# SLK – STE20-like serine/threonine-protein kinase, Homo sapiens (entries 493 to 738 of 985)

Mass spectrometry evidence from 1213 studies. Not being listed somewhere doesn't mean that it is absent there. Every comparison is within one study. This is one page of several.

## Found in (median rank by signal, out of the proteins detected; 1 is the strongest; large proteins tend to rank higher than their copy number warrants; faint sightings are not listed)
NBL-S cells — #1600 of 3900 (1 study)
cartilage chondrocytes — #1500 of 3100 (1 study)
urinary bladder — #1800 of 4600 (1 study)
pancreatic β-like cell spheroids — #1300 of 2400 (1 study)
pancreatic ductal adenocarcinoma xenograft (Homo sapiens with Mus musculus) — #1400 of 2800 (1 study)
interventricular septum — #2000 of 5400 (1 study)
AMO-1 cells — #1700 of 3900 (2 studies, 830 to 2500)
SK-MEL-147 cells — #2400 of 8000 (1 study)
HAP1 cells — #2300 of 7100 (11 studies, middle half 1400 to 2600)
dentate gyrus — #1900 of 4900 (1 study)
monocytes — #1500 of 3000 (3 studies, 1300 to 1600)
amnion — #1200 of 2100 (1 study)
hTERT-BJ-5ta fibroblasts — #1300 of 2300 (1 study)
LNCaP-abl cells — #1200 of 1900 (1 study)
fibroblastic foci — #1400 of 2700 (1 study)
H1688 cells — #1300 of 2200 (1 study)
BeWo b30 cells — #1700 of 4000 (1 study)
Caki-2 cells — #1600 of 3300 (1 study)
astrocytes (Homo sapiens with Severe acute respiratory syndrome coronavirus 2) — #2000 of 5600 (1 study)
Calu-3 cells — #2400 of 7400 (2 studies, 2300 to 2400)
HCT-15 cells — #2100 of 5900 (2 studies, 1000 to 3200)
T47D cells — #1900 of 4800 (7 studies, 840 to 3600)
mature monocyte-derived dendritic cells (Homo sapiens with human herpesvirus 1) — #1700 of 3800 (1 study)
sensorimotor cortex — #1600 of 3200 (1 study)
LN-18 cells — #1300 of 2300 (1 study)
carotid artery — #1300 of 2200 (1 study)
visceral adipose tissue — #1300 of 2300 (1 study)
neural stem cells — #2500 of 8400 (2 studies, 2100 to 3000)
T24 cells — #1800 of 4400 (4 studies, 1400 to 2300)
lymphoma cell lines — #2600 of 9100 (1 study)
OPM-2 cells — #2500 of 8100 (1 study)
medulloblastoma — #2400 of 7700 (2 studies, 2100 to 2700)
oral squamous cell carcinoma tissue — #1100 of 1700 (1 study)
astrocytes (Homo sapiens with Human immunodeficiency virus 1 with Severe acute respiratory syndrome coronavirus 2) — #2100 of 5600 (1 study)
MM.1S cells — #2100 of 5600 (8 studies, middle half 1300 to 2300)
high-grade glioma — #1900 of 4600 (1 study)
infrarenal aorta — #1300 of 2300 (1 study)
HEK293A cells — #1800 of 4400 (1 study)
iPSC-derived dopaminergic neurons — #2600 of 8800 (1 study)
vertebra — #2100 of 5700 (1 study)
skin — #1600 of 3400 (9 studies, middle half 1100 to 1700)
A375R cells — #2100 of 5600 (1 study)
OMM2.5 cells — #1600 of 3400 (1 study)
UPMD2 cells — #1600 of 3200 (1 study)
temporal cortex — #1900 of 4800 (2 studies, 1800 to 2100)
RPTEC/TERT1 cells — #1600 of 3300 (2 studies)
H441 cells — #2500 of 7700 (2 studies, 2200 to 2800)
kidney — #1800 of 3900 (5 studies, 1200 to 2300)
articular chondrocytes — #2400 of 7200 (1 study)
embryonic stem cells — #2400 of 7200 (5 studies, 690 to 3500)
tonsil — #2000 of 5000 (1 study)
macrophages — #1700 of 3600 (2 studies, 1500 to 2000)
foreskin fibroblasts — #1600 of 3000 (3 studies, 120 to 1700)
monocyte-derived mature dendritic cells — #1800 of 3900 (1 study)
skeletal muscle fibers — #1400 of 2400 (2 studies, 1300 to 1500)
epidermal keratinocytes — #1400 of 2500 (2 studies, 790 to 2100)
thoracic aorta — #2400 of 6800 (1 study)
glioma stem cells — #2600 of 8500 (2 studies, 2100 to 3200)
A2780 cells — #2500 of 7300 (3 studies, 2400 to 3300)
D283 Med cells — #2800 of 9600 (1 study)
OV81.2 cells — #2500 of 7200 (1 study)
meningioma — #1300 of 2100 (1 study)
cerebral organoids — #2200 of 5700 (8 studies, middle half 1600 to 2400)
PC-3 and PC-3M cells — #1500 of 2600 (1 study)
pelvis — #2200 of 5400 (1 study)
CD8+ T cell clones — #1600 of 2800 (1 study)
H9 embryonic stem cells — #2000 of 4600 (1 study)
skull — #1900 of 4200 (2 studies, 1600 to 2200)
92-1 cells — #1600 of 2900 (1 study)
neural stem cell spheroids — #1500 of 2600 (1 study)
iPSC-derived endothelial cells — #2400 of 6700 (1 study)
monocyte-derived macrophages — #2200 of 5700 (6 studies, 690 to 2600)
Huh7 xenograft tumor (Homo sapiens with Mus musculus) — #2000 of 4400 (1 study)
AML cells — #2300 of 5800 (4 studies, 380 to 2900)
liver metastasis — #2500 of 7000 (1 study)
skeletal muscle myotubes — #1700 of 3300 (1 study)
SK-N-BE(2) cells — #2400 of 6600 (2 studies, 2300 to 2500)
PEER cells — #1700 of 3400 (1 study)
WPMY-1 cells — #1600 of 3100 (1 study)
exocrine pancreas — #2300 of 5800 (2 studies, 2100 to 2500)
colon — #2000 of 4400 (5 studies, 930 to 2500)
brown adipocytes — #1700 of 3100 (1 study)
brain — #2100 of 4900 (4 studies, 1500 to 3900)
acute myeloid leukemia cells — #2000 of 4300 (1 study)
QH cells — #1800 of 3500 (1 study)
heart — #2000 of 4200 (3 studies, 1100 to 2200)
BJ fibroblasts — #1500 of 2500 (1 study)
pluripotent stem cell-derived neurons — #1900 of 4100 (1 study)
OCI-AML3 cells — #2100 of 5100 (2 studies, 1500 to 2800)
placental villi (Homo sapiens with Zika virus) — #1700 of 3200 (1 study)
SU.86.86 cells — #2700 of 7900 (1 study)
Burkitt lymphoma tumor — #2100 of 4900 (1 study)
medulloblastoma tumor — #2800 of 8300 (1 study)
induced hepatocytes — #2300 of 5900 (1 study)
right ventricle myocardium — #1600 of 2600 (1 study)
liver — #2200 of 5000 (12 studies, middle half 900 to 2600)
primary hepatocytes — #2200 of 5400 (2 studies, 1400 to 3000)
neural progenitor cells — #2500 of 6500 (4 studies, 870 to 2600)
VL-17A cells — #2400 of 6100 (1 study)
THP-1 cells (Homo sapiens with Mycobacterium marinum) — #1700 of 3100 (1 study)
HEL cells — #2300 of 5500 (1 study)
internal thoracic artery endothelial cells — #1700 of 3000 (1 study)
lung tumor — #2300 of 5700 (4 studies, 870 to 2700)
CD4+CCR6+ T cells — #2200 of 5000 (1 study)
CCRF-CEM cells — #1900 of 3600 (1 study)
differentiated neural progenitor cells — #2400 of 5900 (1 study)
KMS-34 cells — #2100 of 4700 (1 study)
induced pluripotent stem cells — #2700 of 7700 (15 studies, middle half 1900 to 3300)
SK-N-BE(2) cells (Homo sapiens with Human alphaherpesvirus 3) — #2300 of 5600 (1 study)
WI-38 cells — #1600 of 2500 (1 study)
colorectal adenoma — #2300 of 5200 (2 studies, 2200 to 2300)
AC16 cells — #2500 of 6500 (2 studies, 2400 to 2600)
RPMI-8226 cells — #2500 of 6200 (2 studies, 1800 to 3200)
paraganglioma — #1800 of 3500 (1 study)
colon cancer cells — #2500 of 6100 (1 study)
imBMEP-A cells — #1900 of 3500 (1 study)
podocytes — #1600 of 2700 (2 studies)
thyroid gland — #2000 of 4100 (2 studies, 1900 to 2200)
astrocytes — #2000 of 4000 (3 studies, 1600 to 2300)
LPS141 cells — #2600 of 6600 (1 study)
HD-MB03 cells — #2100 of 4300 (2 studies)
WM239A cells — #2700 of 7200 (1 study)
exocrine pancreas parenchyma — #1600 of 2500 (1 study)
pancreatic stellate cells — #2100 of 4200 (1 study)
peripheral blood leukocytes — #2000 of 4100 (1 study)
peripheral blood AML blasts — #2400 of 5500 (1 study)
WM-266-4 cells — #1600 of 2500 (1 study)
HepG2 cells — #2600 of 6400 (18 studies, middle half 2000 to 3000)
iris — #1700 of 2800 (1 study)
iPSC-derived neurons — #2600 of 6800 (6 studies, 690 to 3700)
placental villi — #1800 of 3200 (1 study)
cardiac microtissue — #1900 of 3300 (1 study)
P12-ICHIKAWA cells — #1900 of 3300 (1 study)
hematopoietic stem cells — #1900 of 3500 (1 study)
iPS cells — #2100 of 4300 (3 studies, 1500 to 2200)
H1975 cells — #1800 of 3000 (1 study)
craniopharyngioma — #2000 of 3600 (1 study)
epithelial cells — #1700 of 2900 (1 study)
granulosa cells — #2100 of 4000 (4 studies, 1800 to 2700)
HPB-ALL cells — #1900 of 3200 (1 study)
LNCaP cells — #2600 of 6000 (7 studies, 1400 to 2700)
451Lu cells — #2100 of 4000 (1 study)
NLF cells — #2000 of 3600 (1 study)
MOLT-16 cells — #1900 of 3400 (1 study)
CD8+ CAR-T cells — #2600 of 6400 (1 study)
jejunal enteroids — #2700 of 6700 (1 study)
prostate — #2300 of 4700 (2 studies, 1600 to 2900)
MV4-11 cells — #2700 of 6700 (5 studies, 1400 to 3000)
NCI-H1650 cells — #1900 of 3300 (1 study)
AML blasts — #2500 of 5800 (2 studies, 2400 to 2700)
glioblastoma stem cells — #2000 of 3400 (1 study)
HepAD38 cells — #2200 of 4400 (1 study)
meninges — #1900 of 3100 (1 study)
SK-MEL-2 cells — #2800 of 6600 (1 study)
NT2-D1 cells — #2400 of 4800 (1 study)
H1944 cells — #1800 of 2700 (1 study)
HMEC-1 cells — #2000 of 3300 (1 study)
UPMM2 cells — #1900 of 3000 (1 study)
C-28/I2 cells — #2100 of 3800 (1 study)
UPMM3 cells — #2000 of 3200 (1 study)
femoral artery — #2100 of 3600 (1 study)
bone marrow mesenchymal progenitor cells — #2100 of 3500 (1 study)
Ramos cells — #2600 of 5500 (4 studies, 2300 to 2900)
aortic valve — #2200 of 3800 (1 study)
OVCAR-3 cells — #3300 of 8700 (2 studies, 2100 to 4400)
H1792 cells — #1900 of 2900 (1 study)
right atrial appendage — #2200 of 3900 (1 study)
myocardium — #1900 of 2800 (1 study)
cerebellum — #2200 of 3700 (3 studies, 1500 to 2400)
H226 cells — #2000 of 3100 (1 study)
HMC3 cells — #3200 of 8100 (2 studies, 2400 to 4000)
intrahepatic cholangiocarcinoma cell lines — #1800 of 2700 (1 study)
JHOC-5 cells — #3000 of 6900 (2 studies, 2500 to 3400)
DU145 cells — #2800 of 6200 (2 studies, 2500 to 3100)
SK-MEL-239 cells — #2400 of 4700 (1 study)
3D bone model — #2100 of 3300 (1 study)
diffuse intrinsic pontine glioma cells — #2200 of 3800 (1 study)
bone marrow — #2200 of 3800 (2 studies, 1000 to 3400)
circulating osteoprogenitor cells — #1900 of 2900 (1 study)
skeletal muscle — #2200 of 3700 (6 studies, 1800 to 3100)
skin mast cells — #2000 of 2900 (1 study)
olfactory neuroepithelial cells — #2000 of 2900 (1 study)
kidney organoids — #2300 of 3800 (2 studies, 2200 to 2400)
RCC4 cells — #2900 of 6300 (1 study)
CD3+ T cells — #2100 of 3100 (1 study)
stem cell-derived islets — #2600 of 4700 (1 study)
thymus — #2100 of 3100 (1 study)
IGROV1 cells — #2700 of 5200 (1 study)
neuroepithelial stem cells — #2100 of 3200 (1 study)
peripheral blood leukemia cells — #2800 of 5600 (3 studies, 2800 to 2900)
MEG-01 cells — #3200 of 7300 (2 studies, 2900 to 3600)
BE(2)-C cells — #3300 of 7400 (1 study)
double-positive cells — #2900 of 5800 (1 study)
neurons — #3000 of 5800 (1 study)
ES-2 cells — #2700 of 4800 (1 study)
LP-1 cells — #3600 of 8100 (1 study)
urothelial tumor cells — #2400 of 3700 (1 study)
CaOV3 cells — #2800 of 5000 (1 study)
pelvis bone marrow — #2900 of 5500 (1 study)
H4 cells — #2900 of 5100 (1 study)
iPSC-derived podocytes — #2300 of 3400 (1 study)
olfactory bulb — #2300 of 3300 (1 study)
OVSAHO cells — #2900 of 5000 (1 study)
CD34+ bone marrow cells — #2600 of 4100 (1 study)
MUTZ-3 cells — #2700 of 4200 (1 study)
carotid atherosclerotic plaque — #2700 of 4400 (1 study)
MDA-MB-415 cells — #2600 of 4000 (1 study)
HUVEC-CS cells — #3200 of 5900 (1 study)
cardiac fibroblasts — #2600 of 3900 (1 study)
iPSC-derived cardiomyocyte differentiation culture — #2800 of 4400 (1 study)
PEO1 cells — #3400 of 6300 (1 study)
temporal lobe — #2600 of 3800 (1 study)
vertebra bone marrow — #3100 of 5400 (1 study)
jejunal enterocytes — #3400 of 6200 (1 study)
brainstem — #2700 of 4000 (1 study)
hepatocytes — #2800 of 4300 (2 studies, 2400 to 3300)
skin tumor — #3600 of 6500 (1 study)
bile duct — #3000 of 4600 (1 study)
hESC-derived organoids — #3800 of 7200 (1 study)
OV231 cells — #3800 of 7200 (1 study)
skull bone marrow — #3000 of 4300 (1 study)
jejunal mucosa — #3700 of 6400 (1 study)
KURAMOCHI cells — #3400 of 5100 (1 study)
blastocyst — #3700 of 5800 (1 study)
JeKo-1 cells — #3600 of 5500 (1 study)
pluripotent stem cells — #3900 of 5600 (1 study)
IMR-90 cells — #4800 of 7500 (1 study)
Merkel cell carcinoma xenograft tumor (Homo sapiens with Mus musculus) — #5900 of 11000 (1 study)

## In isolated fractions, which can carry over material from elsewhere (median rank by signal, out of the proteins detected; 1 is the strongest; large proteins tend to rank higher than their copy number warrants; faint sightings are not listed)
fibroblasts, cytosol — #130 of 6100 (1 study)
fibroblasts, cytosol (Homo sapiens with Murine respirovirus) — #140 of 5900 (1 study)
plasma cells, cell surface — #160 of 3500 (1 study)
nasal epithelial cells, mucus — #210 of 4000 (1 study)
Huh7 cells, cytoplasm — #280 of 5700 (1 study)
HBEC34-KT cells, culture medium — #270 of 5000 (1 study)
bronchial epithelial cells, mucus — #250 of 4000 (1 study)
HEK293T cells, gel filtration complex fractions — #160 of 1500 (1 study)
Jurkat cells, extracellular vesicles — #300 of 4600 (1 study)
K562 cells, NP-40-soluble fraction — #340 of 5400 (1 study)
seminal plasma, extracellular vesicles — #270 of 2200 (1 study)
fibroblasts, organelles (Homo sapiens with Murine respirovirus) — #480 of 6700 (1 study)
KM12L4a cells, culture medium — #310 of 2700 (1 study)
LAPC-4 cells, extracellular vesicles — #450 of 5600 (1 study)
Expi293F cells, extracellular vesicles — #340 of 2900 (1 study)
MIA PaCa-2 cells, soluble fraction — #290 of 2000 (1 study)
neutrophils, cytosol — #280 of 1500 (1 study)
fibroblasts, organelles — #590 of 6700 (1 study)